Title: Neurospora crassa mig-10 (Short chain dehydrogenase/reductase, variant 3)

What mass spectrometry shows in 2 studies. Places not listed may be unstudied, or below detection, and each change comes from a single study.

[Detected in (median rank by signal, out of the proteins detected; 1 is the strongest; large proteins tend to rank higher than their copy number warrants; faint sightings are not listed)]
* cultured cells  #1500 of 3600 (1 study)
* mycelium  #1700 of 3600 (1 study)
* conidia  #2000 of 3600 (1 study)